**Peroxisomal ATPase PEX6 (Pex6) in Mus musculus [Q99LC9]**

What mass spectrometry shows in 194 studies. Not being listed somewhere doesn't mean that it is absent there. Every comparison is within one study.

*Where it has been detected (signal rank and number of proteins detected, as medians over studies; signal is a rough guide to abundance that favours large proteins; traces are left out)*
  intestinal juice	rank 170 of 360 (1 study)
  calvaria	rank 910 of 4600 (1 study)
  forearm bone	rank 1300 of 6400 (1 study)
  MH22a cells	rank 1400 of 6300 (1 study)
  primary hepatocytes	rank 1500 of 4900 (2 studies, 1400 to 1500)
  late 2-cell embryo	rank 1500 of 5200 (2 studies)
  late 1-cell embryo	rank 1600 of 5200 (2 studies, 1500 to 1600)
  MII oocytes	rank 1600 of 5200 (2 studies, 1500 to 1700)
  hepatocytes	rank 1800 of 6600 (3 studies, 1500 to 1900)
  embryo	rank 1700 of 5400 (2 studies, 1600 to 1800)
  mini-oocytes	rank 2100 of 6000 (1 study)
  head	rank 2100 of 5800 (1 study)
  liver	rank 2000 of 5200 (69 studies, middle half 1600 to 2300)
  spermatocytes	rank 2400 of 7000 (1 study)
  glomerulus	rank 2400 of 7200 (2 studies, 1800 to 3000)
  kidney tubules	rank 2300 of 6100 (2 studies, 2200 to 2300)
  full-grown oocytes	rank 1800 of 3800 (2 studies, 1500 to 2100)
  kidney medullary cells	rank 2100 of 4200 (1 study)
  gastruloids	rank 2500 of 5500 (1 study)
  spermatogonia	rank 2900 of 7300 (1 study)
  oocytes	rank 2100 of 3600 (4 studies, 1400 to 4000)
  intestinal crypts	rank 2200 of 4100 (1 study)
  adipose tissue	rank 2800 of 6500 (1 study)
  round spermatids	rank 3100 of 7000 (1 study)
  ileum	rank 2900 of 6100 (1 study)
  activated CD4+ T cells	rank 2500 of 4600 (2 studies)
  ovary	rank 3100 of 6900 (2 studies, 2200 to 4100)
  kidney	rank 3000 of 5900 (15 studies, middle half 2500 to 3400)
  induced regulatory T cells	rank 2400 of 3800 (1 study)
  LM3 cells	rank 3000 of 5800 (1 study)
  Th17 cells	rank 3100 of 6000 (1 study)
  mIMCD3 cells	rank 3000 of 5400 (1 study)
  cortical neurons	rank 3800 of 8600 (1 study)
  proximal colon	rank 3200 of 5900 (1 study)
  midbrain	rank 3000 of 5100 (1 study)
  lymph node T cells	rank 3500 of 7000 (1 study)
  embryonic fibroblasts	rank 3800 of 7900 (2 studies, 3200 to 4400)
  cortical neurons (Mus musculus with West Nile virus)	rank 3000 of 4800 (1 study)
  podocytes	rank 3700 of 7400 (1 study)
  pancreatic islets	rank 4000 of 8500 (2 studies, 3200 to 4700)
  testis	rank 3700 of 7200 (5 studies, 1800 to 6600)
  small intestine epithelium	rank 3100 of 4900 (1 study)
  striatum	rank 3200 of 5100 (1 study)
  soleus muscle	rank 3100 of 4800 (1 study)
  prefrontal cortex	rank 3600 of 6300 (2 studies, 3000 to 4300)
  brain	rank 3800 of 6800 (6 studies, 1500 to 5800)
  hepatoma cells	rank 4300 of 8600 (1 study)
  embryonic stem cells	rank 3900 of 6800 (7 studies, 2300 to 4800)
  lung adenocarcinoma cells	rank 3500 of 5500 (1 study)
  gonadal adipose tissue	rank 3800 of 6400 (1 study)
  subcutaneous adipose tissue	rank 4400 of 8700 (1 study)
  colon epithelial cells	rank 3900 of 6800 (3 studies, 3200 to 4300)
  brown adipose tissue	rank 3900 of 6600 (2 studies, 3500 to 4200)
  distal colon	rank 3700 of 6000 (1 study)
  CGR8 cells	rank 3700 of 6000 (1 study)
  cerebral cortex	rank 4500 of 8600 (1 study)
  Th2 cells	rank 4200 of 7200 (2 studies, 4000 to 4400)
  bone marrow-derived macrophages	rank 4400 of 7800 (1 study)
  MIN6 cells	rank 4500 of 8300 (1 study)
  heart left ventricle	rank 3600 of 5100 (1 study)
  IMG microglial cells	rank 4500 of 7700 (2 studies, 4400 to 4500)
  visceral adipose tissue	rank 4800 of 8700 (1 study)
  BV-2 cells	rank 4000 of 6200 (3 studies, 3900 to 4400)
  T cells	rank 4500 of 7400 (1 study)
  colon epithelium (Mus musculus with Citrobacter rodentium)	rank 4200 of 6300 (1 study)
  Neuro-2a cells	rank 4500 of 7200 (2 studies, 4000 to 4900)
  subcutaneous white adipose tissue	rank 4400 of 7100 (2 studies, 4100 to 4800)
  hippocampus	rank 4600 of 7500 (2 studies, 4200 to 5000)
  hippocampal neurons	rank 4600 of 7300 (2 studies, 3700 to 5400)
  intestine	rank 4800 of 8000 (1 study)
  activated B cells	rank 4800 of 7800 (2 studies)
  immortalized bone marrow-derived macrophages	rank 4300 of 6300 (1 study)
  CD8+ T cells	rank 4500 of 6700 (3 studies, 4100 to 4700)
  lung	rank 5500 of 9700 (1 study)
  blood progenitor cells	rank 5000 of 8300 (1 study)
  hematopoietic progenitor cells	rank 4500 of 6600 (1 study)
  anterior presomitic mesoderm	rank 4900 of 7500 (1 study)
  intestinal epithelial cells	rank 4900 of 7300 (1 study)
  somites	rank 5000 of 7500 (1 study)
  lung fibroblasts	rank 4900 of 7100 (1 study)
  gonadal white adipocytes	rank 5100 of 7600 (1 study)
  posterior presomitic mesoderm	rank 5100 of 7400 (1 study)
  spinal cord stem cell cultures	rank 5300 of 7700 (1 study)
  glomeruli	rank 6000 of 9700 (1 study)
  primary neurons	rank 6200 of 9200 (1 study)

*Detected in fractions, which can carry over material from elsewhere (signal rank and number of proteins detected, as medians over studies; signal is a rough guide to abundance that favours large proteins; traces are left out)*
  intestine, integral membranes	rank 460 of 1900 (1 study)
  retina, membranes	rank 710 of 4200 (1 study)
  liver, mitochondria	rank 630 of 2600 (2 studies, 620 to 640)
  liver, cytoplasm	rank 2000 of 6600 (1 study)
  bone marrow, membranes	rank 2300 of 8900 (1 study)

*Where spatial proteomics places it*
  peroxisome	kidney, liver

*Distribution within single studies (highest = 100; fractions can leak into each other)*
  liver 100, kidney 88, brain 41
  liver 100, kidney 79, brain 35

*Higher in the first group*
  primary B cells from mouse lymph nodes | activated vs naive | 2.6× (n=3)
  CD19+ B cells sorted from lymph nodes of adult C57BL/6 mice | LPS and IL-4 (24 h) vs naive | 2.7× (n=3)
  B cells purified from lymph nodes of adult C57BL/6 mice | anti-CD40 (40 h) vs naive | 1.7× (n=3)
  B cells purified from lymph nodes of adult C57BL/6 mice | anti-CD40 + IL-4 (40 h) vs naive | 4.1× (n=3)
  B cells purified from lymph nodes of adult C57BL/6 mice | anti-IgM (40 h) vs naive | 2.5× (n=3)
  B cells purified from lymph nodes of adult C57BL/6 mice | anti-IgM + anti-CD40 (40 h) vs naive | 2.4× (n=3); this study has 2 more such comparisons
  single pre-implantation mouse embryos | CPT1 inhibitor vs none, both under mTOR inhibitor for 5 days | 1.9× (n=4)
  cultured Kras-driven mouse cancer cells (PMXS vector control line) | 24 h starvation vs untreated | 1.3× (n=3)
  CD8+ T cells from wild-type mice | CD3/CD28 stimulation for 48 h vs not stimulated, Foxk1 knockout | 1.6× (n=4)
  EpCAM+ colonic epithelial cells sorted from distal colon of C57BL/6 mice | wild-type C. rodentium-attached cells (6 dpi) vs uninfected | 1.7× (n=3)
  EpCAM+ colonic epithelial cells sorted from distal colon of C57BL/6 mice | CRM12 C. rodentium-attached cells (6 dpi) vs uninfected | 1.6× (n=3)
  intestinal epithelial cells isolated from the colon of mice | wild-type Citrobacter rodentium infection vs uninfected | 1.4× (n=2)
  mini-gut organoids grown in Matrigel from mouse Lgr5+ intestinal stem cells | differentiated (Wnt inhibition, IWP-2) vs crypt-like (Wnt stimulation, CHIR99021) | 1.6× (n=3)
  kidney of C57BL/6J mice | 4 weeks vs 1 week of age | 1.8× (n=10)
  mitochondria isolated from liver of adult C3H/HeJ mice | DEN-induced tumor vs saline-treated liver | 2.4× (n=8)
  mitochondria isolated from liver of adult C3H/HeJ mice | DEN-induced tumor vs nontumor tissue of DEN-treated mice | 2.6× (n=9)
  liver of female Lal-/- (lysosomal acid lipase-deficient) mice | lanifibranor (30 mg/kg, 21 days) vs vehicle | 2.3× (n=4)
  oocytes isolated from mouse ovaries | postnatal day 5 vs day 2 | 2.4× (n=6)
  pancreatic islets of female mice | beta-cell Vps41 knockout vs floxed control | 3× (n=3)
  primary hepatocytes isolated from liver of adult male C57BL/6NTac mice and 2D-cultured vs liver of adult male C57BL/6NTac mice | 24 h 2D culture of primary hepatocytes vs whole liver | 16× (n=8)

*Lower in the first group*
  primary B cells from mouse lymph nodes, activated in culture | rapamycin vs no rapamycin, both with anti-IgM + anti-CD40 + IL-4 | 7.5× (n=3)
  blastocysts from C57BL/6J female x PWK/PhJ male mice, cultured in vitro from 8-cell embryos vs full-grown oocytes of C57BL/6J female mice | blastocyst vs full-grown oocyte | 2.4× (n=2)
  livers of adult female mice after 24 h fasting | hepatocyte Tsc1 knockout with RagA GTP vs wild type | 1.3× (n=4)
  cultured primary mouse mast cells | IgE and IL-4 vs untreated | 1.7× (n=4)
  oocyte-like cells (mini-oocytes) induced in culture from mouse embryonic stem cells vs fully grown oocytes collected from ovaries of mice | 4F mini-oocytes (day 21) vs in vivo fully grown oocytes | 1.5× (n=3)
  right ventricle of mice | Pkp2 conditional knockout vs control | 1.3× (n=5)

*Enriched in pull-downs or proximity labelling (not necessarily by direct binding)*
  cerebral cortex of E18.5 mouse embryos | anti-Menin pull-down vs control IgG pull-down | quantified only in Menin IP (n=2)
  pull-downs with avidin beads from mouse liver lysate | RACK2 pull-down vs beads without RACK2, both with 10 uM KIKIC peptide | 2.3× (n=2)
  nucleic acid affinity pull-downs from lysates of mouse RAW 264.7 macrophages | 5' triphosphate ssRNA vs 5' hydroxyl ssRNA | 440× (n=4)
  nucleic acid affinity pull-downs from lysates of mouse RAW 264.7 macrophages | 5' cap0 ssRNA vs 5' hydroxyl ssRNA | 5.6× (n=4)

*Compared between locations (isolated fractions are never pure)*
  Mus musculus | kidney vs brain | 2.1× higher (n=2)
  Mus musculus | kidney vs brain | 2.2× higher (n=2)
  Mus musculus nuclear extract | kidney vs liver, ZT4 | 2.6× lower (n=3)
  Mus musculus nuclear extract | kidney vs liver, ZT7 | 1.7× lower (n=3)
  hepatocytes sorted by CD73 and E-cadherin from mouse liver | lobule layer 8 vs lobule layer 1 | 2.2× lower (n=5)
  Mus musculus | liver vs brain | 2.5× higher (n=2)
  Mus musculus | liver vs brain | 2.8× higher (n=2)
  Mus musculus nuclear extract | lung vs liver, ZT7 | 6.3× lower (n=3)
  Mus musculus nuclear extract | lung vs liver, ZT10 | 3.9× lower (n=3)